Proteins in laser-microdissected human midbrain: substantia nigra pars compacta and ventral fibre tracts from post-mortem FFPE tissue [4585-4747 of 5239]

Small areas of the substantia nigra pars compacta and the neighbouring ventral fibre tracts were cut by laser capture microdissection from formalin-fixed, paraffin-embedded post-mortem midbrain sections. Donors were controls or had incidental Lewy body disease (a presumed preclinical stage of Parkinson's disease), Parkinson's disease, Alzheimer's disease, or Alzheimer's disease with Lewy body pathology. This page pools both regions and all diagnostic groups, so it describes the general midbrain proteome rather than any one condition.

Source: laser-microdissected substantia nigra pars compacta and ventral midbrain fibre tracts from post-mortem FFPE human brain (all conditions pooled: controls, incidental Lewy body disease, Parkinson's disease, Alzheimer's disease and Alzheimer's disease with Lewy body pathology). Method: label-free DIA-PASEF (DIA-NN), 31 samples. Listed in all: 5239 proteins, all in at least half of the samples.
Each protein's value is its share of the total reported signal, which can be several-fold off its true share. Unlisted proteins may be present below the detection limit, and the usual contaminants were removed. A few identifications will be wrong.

| rank | symbol | protein id | protein name | amount (ppm) | found in |
| --- | --- | --- | --- | --- | --- |
| 4585 | SDS | P20132 | L-serine dehydratase/L-threonine deaminase | 16 | 22/31 |
| 4586 | CFAP36 | Q96G28 | Cilia- and flagella-associated protein 36 | 16 | 30/31 |
| 4587 | GPSM1 | Q86YR5 | G-protein-signaling modulator 1 | 16 | 31/31 |
| 4588 | SERPIND1 | P05546 | Heparin cofactor 2 | 15 | 30/31 |
| 4589 | SLAIN1 | Q8ND83 | SLAIN motif-containing protein 1 | 15 | 30/31 |
| 4590 | BECN1 | Q14457 | Beclin-1 | 15 | 31/31 |
| 4591 | RCC2 | Q9P258 | Protein RCC2 | 15 | 31/31 |
| 4592 | GIGYF2 | Q6Y7W6 | GRB10-interacting GYF protein 2 | 15 | 31/31 |
| 4593 | ARMH3 | Q5T2E6 | Armadillo-like helical domain-containing protein 3 | 15 | 31/31 |
| 4594 | WWP2 | O00308 | NEDD4-like E3 ubiquitin-protein ligase WWP2 | 15 | 31/31 |
| 4595 | CAV2 | P51636 | Caveolin-2 | 15 | 31/31 |
| 4596 | CLCN7 | P51798 | H(+)/Cl(-) exchange transporter 7 | 15 | 31/31 |
| 4597 | MRPS16 | Q9Y3D3 | Small ribosomal subunit protein bS16m | 15 | 28/31 |
| 4598 | MCC | P23508 | Colorectal mutant cancer protein | 15 | 27/31 |
| 4599 | TECPR1 | Q7Z6L1 | Tectonin beta-propeller repeat-containing protein 1 | 15 | 23/31 |
| 4600 | CLTCL1 | P53675 | Clathrin heavy chain 2 | 15 | 27/31 |
| 4601 | ARFGEF1 | Q9Y6D6 | Brefeldin A-inhibited guanine nucleotide-exchange protein 1 | 15 | 31/31 |
| 4602 | LRRC8D | Q7L1W4 | Volume-regulated anion channel subunit LRRC8D | 15 | 31/31 |
| 4603 | MAVS | Q7Z434 | Mitochondrial antiviral-signaling protein | 15 | 31/31 |
| 4604 | PPP1R16B | Q96T49 | Protein phosphatase 1 regulatory inhibitor subunit 16B | 15 | 31/31 |
| 4605 | WLS | Q5T9L3 | Protein wntless homolog | 15 | 29/31 |
| 4606 | PLXNA3 | P51805 | Plexin-A3 | 15 | 28/31 |
| 4607 | ADCY1 | Q08828 | Adenylate cyclase type 1 | 15 | 31/31 |
| 4608 | MOCS1 | Q9NZB8 | Molybdenum cofactor biosynthesis protein 1 | 15 | 30/31 |
| 4609 | ENSA | O43768 | Alpha-endosulfine | 15 | 31/31 |
| 4610 | TMEM167A | Q8TBQ9 | Protein kish-A | 15 | 31/31 |
| 4611 | MIX23 | Q4VC31 | Protein MIX23 | 15 | 30/31 |
| 4612 | BUD31 | P41223 | Protein BUD31 homolog | 15 | 28/31 |
| 4613 | MPP3 | Q13368 | MAGUK p55 subfamily member 3 | 15 | 31/31 |
| 4614 | PKN2 | Q16513 | Serine/threonine-protein kinase N2 | 15 | 31/31 |
| 4615 | OAS3 | Q9Y6K5 | 2'-5'-oligoadenylate synthase 3 | 15 | 30/31 |
| 4616 | STON2 | Q8WXE9 | Stonin-2 | 15 | 30/31 |
| 4617 | CDC73 | Q6P1J9 | Parafibromin | 15 | 30/31 |
| 4618 | CNKSR2 | Q8WXI2 | Connector enhancer of kinase suppressor of ras 2 | 15 | 31/31 |
| 4619 | TAP2 | Q03519 | Antigen peptide transporter 2 | 15 | 31/31 |
| 4620 | ATRN | O75882 | Attractin | 15 | 29/31 |
| 4621 | HCLS1 | P14317 | Hematopoietic lineage cell-specific protein | 15 | 31/31 |
| 4622 | PITPNM2 | Q9BZ72 | Membrane-associated phosphatidylinositol transfer protein 2 | 15 | 30/31 |
| 4623 | SEC62 | Q99442 | Translocation protein SEC62 | 15 | 31/31 |
| 4624 | RIMBP2 | O15034 | RIMS-binding protein 2 | 15 | 31/31 |
| 4625 | AMOTL1 | Q8IY63 | Angiomotin-like protein 1 | 15 | 26/31 |
| 4626 | GATC | O43716 | Glutamyl-tRNA(Gln) amidotransferase subunit C, mitochondrial | 15 | 31/31 |
| 4627 | ATP2C1 | P98194 | Calcium-transporting ATPase type 2C member 1 | 15 | 31/31 |
| 4628 | MCUR1 | Q96AQ8 | Mitochondrial calcium uniporter regulator 1 | 15 | 31/31 |
| 4629 | GIMAP1 | Q8WWP7 | GTPase IMAP family member 1 | 15 | 31/31 |
| 4630 | DDX23 | Q9BUQ8 | Probable ATP-dependent RNA helicase DDX23 | 15 | 31/31 |
| 4631 | MOB3B | Q86TA1 | MOB kinase activator 3B | 15 | 28/31 |
| 4632 | SPTLC2 | O15270 | Serine palmitoyltransferase 2 | 15 | 31/31 |
| 4633 | FMNL1 | O95466 | Formin-like protein 1 | 15 | 30/31 |
| 4634 | PDCL | Q13371 | Phosducin-like protein | 15 | 31/31 |
| 4635 | PLCB3 | Q01970 | 1-phosphatidylinositol 4,5-bisphosphate phosphodiesterase beta-3 | 15 | 31/31 |
| 4636 | MCRIP1 | C9JLW8 | Mapk-regulated corepressor-interacting protein 1 | 15 | 31/31 |
| 4637 | TSC1 | Q92574 | Hamartin | 15 | 31/31 |
| 4638 | BMPR2 | Q13873 | Bone morphogenetic protein receptor type-2 | 15 | 29/31 |
| 4639 | SAA4 | P35542 | Serum amyloid A-4 protein | 15 | 26/31 |
| 4640 | BTD | P43251 | Biotinidase | 15 | 29/31 |
| 4641 | CPD | O75976 | Carboxypeptidase D | 15 | 30/31 |
| 4642 | SNX19 | Q92543 | Sorting nexin-19 | 15 | 31/31 |
| 4643 | MERTK | Q12866 | Tyrosine-protein kinase Mer | 15 | 25/31 |
| 4644 | ALDH1A3 | P47895 | Retinaldehyde dehydrogenase 3 | 15 | 27/31 |
| 4645 | PARD6A | Q9NPB6 | Partitioning defective 6 homolog alpha | 15 | 31/31 |
| 4646 | DLGAP1 | O14490 | Disks large-associated protein 1 | 15 | 28/31 |
| 4647 | ACY3 | Q96HD9 | N-acyl-aromatic-L-amino acid amidohydrolase (carboxylate-forming) | 15 | 25/31 |
| 4648 | NUFIP2 | Q7Z417 | FMR1-interacting protein NUFIP2 | 15 | 30/31 |
| 4649 | FERRY3 | Q9NQ89 | Ferry endosomal RAB5 effector complex subunit 3 | 15 | 31/31 |
| 4650 | TRIM14 | Q14142 | Tripartite motif-containing protein 14 | 15 | 27/31 |
| 4651 | MCAT | Q8IVS2 | Malonyl-CoA-acyl carrier protein transacylase, mitochondrial | 15 | 31/31 |
| 4652 | EDNRB | P24530 | Endothelin receptor type B | 15 | 27/31 |
| 4653 | CSDC2 | Q9Y534 | Cold shock domain-containing protein C2 | 15 | 28/31 |
| 4654 | VARS2 | Q5ST30 | Valine--tRNA ligase, mitochondrial | 15 | 29/31 |
| 4655 | CCDC90B | Q9GZT6 | Coiled-coil domain-containing protein 90B, mitochondrial | 15 | 25/31 |
| 4656 | FAIM | Q9NVQ4 | Fas apoptotic inhibitory molecule 1 | 15 | 31/31 |
| 4657 | NHSL2 | Q5HYW2 | NHS-like protein 2 | 15 | 27/31 |
| 4658 | MAN2B1 | O00754 | Lysosomal alpha-mannosidase | 15 | 31/31 |
| 4659 | LONRF2 | Q1L5Z9 | LON peptidase N-terminal domain and RING finger protein 2 | 15 | 30/31 |
| 4660 | NFYC | Q13952 | Nuclear transcription factor Y subunit gamma | 15 | 31/31 |
| 4661 | TMCC1 | O94876 | Transmembrane and coiled-coil domains protein 1 | 15 | 29/31 |
| 4662 | SYAP1 | Q96A49 | Synapse-associated protein 1 | 15 | 31/31 |
| 4663 | CELF6 | Q96J87 | CUGBP Elav-like family member 6 | 15 | 26/31 |
| 4664 | PDLIM1 | O00151 | PDZ and LIM domain protein 1 | 15 | 29/31 |
| 4665 | SPP1 | P10451 | Osteopontin | 15 | 24/31 |
| 4666 | TTYH3 | Q9C0H2 | Protein tweety homolog 3 | 15 | 28/31 |
| 4667 | RPL37A | P61513 | Large ribosomal subunit protein eL43 | 15 | 31/31 |
| 4668 | OPHN1 | O60890 | Oligophrenin-1 | 15 | 29/31 |
| 4669 | DHRS13 | Q6UX07 | Dehydrogenase/reductase SDR family member 13 | 15 | 30/31 |
| 4670 | POFUT1 | Q9H488 | GDP-fucose protein O-fucosyltransferase 1 | 15 | 31/31 |
| 4671 | RET | P07949 | Proto-oncogene tyrosine-protein kinase receptor Ret | 15 | 25/31 |
| 4672 | BSDC1 | Q9NW68 | BSD domain-containing protein 1 | 15 | 30/31 |
| 4673 | KCNQ5 | Q9NR82 | Potassium voltage-gated channel subfamily KQT member 5 | 15 | 25/31 |
| 4674 | HMGCL | P35914 | Hydroxymethylglutaryl-CoA lyase, mitochondrial | 15 | 31/31 |
| 4675 | PCID2 | Q5JVF3 | PCI domain-containing protein 2 | 15 | 31/31 |
| 4676 | MFSD6 | Q6ZSS7 | Major facilitator superfamily domain-containing protein 6 | 14 | 31/31 |
| 4677 | SHROOM1 | Q2M3G4 | Protein Shroom1 | 14 | 31/31 |
| 4678 | CHPT1 | Q8WUD6 | Cholinephosphotransferase 1 | 14 | 19/31 |
| 4679 | DAGLB | Q8NCG7 | Diacylglycerol lipase-beta | 14 | 26/31 |
| 4680 | HDAC2 | Q92769 | Histone deacetylase 2 | 14 | 31/31 |
| 4681 | MON1B | Q7L1V2 | Vacuolar fusion protein MON1 homolog B | 14 | 31/31 |
| 4682 | VWA7 | Q9Y334 | von Willebrand factor A domain-containing protein 7 | 14 | 24/31 |
| 4683 | LMAN2L | Q9H0V9 | VIP36-like protein | 14 | 31/31 |
| 4684 | UBTD1 | Q9HAC8 | Ubiquitin domain-containing protein 1 | 14 | 26/31 |
| 4685 | RNF40 | O75150 | E3 ubiquitin-protein ligase BRE1B | 14 | 31/31 |
| 4686 | TCF25 | Q9BQ70 | Ribosome quality control complex subunit TCF25 | 14 | 31/31 |
| 4687 | KCNN3 | Q9UGI6 | Small conductance calcium-activated potassium channel protein 3 | 14 | 30/31 |
| 4688 | CFB | P00751 | Complement factor B | 14 | 30/31 |
| 4689 | FAM124A | Q86V42 | Protein FAM124A | 14 | 27/31 |
| 4690 | MLST8 | Q9BVC4 | Target of rapamycin complex subunit LST8 | 14 | 31/31 |
| 4691 | SASH1 | O94885 | SAM and SH3 domain-containing protein 1 | 14 | 31/31 |
| 4692 | TTC5 | Q8N0Z6 | Tetratricopeptide repeat protein 5 | 14 | 29/31 |
| 4693 | SHANK3 | Q9BYB0 | SH3 and multiple ankyrin repeat domains protein 3 | 14 | 27/31 |
| 4694 | PUS1 | Q9Y606 | Pseudouridylate synthase 1 homolog | 14 | 30/31 |
| 4695 | MAP3K7 | O43318 | Mitogen-activated protein kinase kinase kinase 7 | 14 | 31/31 |
| 4696 | GPT2 | Q8TD30 | Alanine aminotransferase 2 | 14 | 28/31 |
| 4697 | PALM3 | A6NDB9 | Paralemmin-3 | 14 | 21/31 |
| 4698 | CPNE7 | Q9UBL6 | Copine-7 | 14 | 30/31 |
| 4699 | CAV1 | Q03135 | Caveolin-1 | 14 | 31/31 |
| 4700 | NEURL4 | Q96JN8 | Neuralized-like protein 4 | 14 | 27/31 |
| 4701 | RASSF2 | P50749 | Ras association domain-containing protein 2 | 14 | 31/31 |
| 4702 | IGSF9B | Q9UPX0 | Protein turtle homolog B | 14 | 29/31 |
| 4703 | HSP90AA4P | Q58FG1 | Putative heat shock protein HSP 90-alpha A4 | 14 | 28/31 |
| 4704 | SDHC | Q99643 | Succinate dehydrogenase cytochrome b560 subunit, mitochondrial | 14 | 30/31 |
| 4705 | AZI2 | Q9H6S1 | 5-azacytidine-induced protein 2 | 14 | 30/31 |
| 4706 | NMNAT2 | Q9BZQ4 | Nicotinamide/nicotinic acid mononucleotide adenylyltransferase 2 | 14 | 24/31 |
| 4707 | MRTFB | Q9ULH7 | Myocardin-related transcription factor B | 14 | 31/31 |
| 4708 | SLC67A1 | Q96BI1 | Solute carrier family 67 member A1 | 14 | 30/31 |
| 4709 | CCNYL1 | Q8N7R7 | Cyclin-Y-like protein 1 | 14 | 29/31 |
| 4710 | BCLAF1 | Q9NYF8 | Bcl-2-associated transcription factor 1 | 14 | 30/31 |
| 4711 | RNF214 | Q8ND24 | RING finger protein 214 | 14 | 31/31 |
| 4712 | SYNPO | Q8N3V7 | Synaptopodin | 14 | 31/31 |
| 4713 | FBXL8 | Q96CD0 | F-box/LRR-repeat protein 8 | 14 | 31/31 |
| 4714 | TMEM68 | Q96MH6 | DGAT1/2-independent enzyme synthesizing storage lipids | 14 | 30/31 |
| 4715 | ENDOG | Q14249 | Endonuclease G, mitochondrial | 14 | 26/31 |
| 4716 | PTPRJ | Q12913 | Receptor-type tyrosine-protein phosphatase eta | 14 | 28/31 |
| 4717 | TXNDC9 | O14530 | Thioredoxin domain-containing protein 9 | 14 | 31/31 |
| 4718 | MNDA | P41218 | Myeloid cell nuclear differentiation antigen | 14 | 31/31 |
| 4719 | SAFB | Q15424 | Scaffold attachment factor B1 | 14 | 31/31 |
| 4720 | TATDN1 | Q6P1N9 | Deoxyribonuclease TATDN1 | 14 | 27/31 |
| 4721 | PARG | Q86W56 | Poly(ADP-ribose) glycohydrolase | 14 | 31/31 |
| 4722 | AKTIP | Q9H8T0 | AKT-interacting protein | 14 | 25/31 |
| 4723 | GPR89A/GPR89B | B7ZAQ6 | Golgi pH regulator A | 14 | 31/31 |
| 4724 | GID8 | Q9NWU2 | Glucose-induced degradation protein 8 homolog | 14 | 31/31 |
| 4725 | GRAMD4 | Q6IC98 | GRAM domain-containing protein 4 | 14 | 29/31 |
| 4726 | COA1 | Q9GZY4 | Cytochrome c oxidase assembly factor 1 homolog | 14 | 31/31 |
| 4727 | QSOX1 | O00391 | Sulfhydryl oxidase 1 | 14 | 29/31 |
| 4728 | TMCC2 | O75069 | Transmembrane and coiled-coil domains protein 2 | 14 | 31/31 |
| 4729 | SEC63 | Q9UGP8 | Translocation protein SEC63 homolog | 14 | 31/31 |
| 4730 | TM9SF3 | Q9HD45 | Transmembrane 9 superfamily member 3 | 14 | 30/31 |
| 4731 | DNAH1 | Q9P2D7 | Dynein axonemal heavy chain 1 | 14 | 21/31 |
| 4732 | POLR1C | O15160 | DNA-directed RNA polymerases I and III subunit RPAC1 | 14 | 31/31 |
| 4733 | SGCD | Q92629 | Delta-sarcoglycan | 14 | 30/31 |
| 4734 | COLGALT1 | Q8NBJ5 | Procollagen galactosyltransferase 1 | 14 | 31/31 |
| 4735 | KIF13B | Q9NQT8 | Kinesin-like protein KIF13B | 14 | 31/31 |
| 4736 | GALNS | P34059 | N-acetylgalactosamine-6-sulfatase | 14 | 31/31 |
| 4737 | HEATR5B | Q9P2D3 | HEAT repeat-containing protein 5B | 14 | 31/31 |
| 4738 | RGS10 | O43665 | Regulator of G-protein signaling 10 | 14 | 28/31 |
| 4739 | CNTN3 | Q9P232 | Contactin-3 | 14 | 27/31 |
| 4740 | LMF2 | Q9BU23 | Lipase maturation factor 2 | 14 | 29/31 |
| 4741 | PIKFYVE | Q9Y2I7 | 1-phosphatidylinositol 3-phosphate 5-kinase | 14 | 31/31 |
| 4742 | SGCE | O43556 | Epsilon-sarcoglycan | 14 | 31/31 |
| 4743 | NUP35 | Q8NFH5 | Nucleoporin NUP35 | 14 | 31/31 |
| 4744 | CTNNA3 | Q9UI47 | Catenin alpha-3 | 14 | 31/31 |
| 4745 | RPS6KA1 | Q15418 | Ribosomal protein S6 kinase alpha-1 | 14 | 31/31 |
| 4746 | MRPL48 | Q96GC5 | Large ribosomal subunit protein mL48 | 14 | 30/31 |
| 4747 | STX2 | P32856 | Syntaxin-2 | 14 | 31/31 |